**Equus caballus FOXRED1 (Isoform of A0A9L0S4Z5, FAD dependent oxidoreductase domain containing 1) [A0A3Q2LCV3]**

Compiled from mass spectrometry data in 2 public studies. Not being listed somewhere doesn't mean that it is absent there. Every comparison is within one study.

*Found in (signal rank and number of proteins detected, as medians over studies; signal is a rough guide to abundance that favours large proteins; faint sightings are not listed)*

* left ventricle [no. 1200 of 2700 (1 study)]
* left atrium [no. 1300 of 3100 (1 study)]
* right atrium [no. 2200 of 3900 (2 studies, 1300 to 3100)]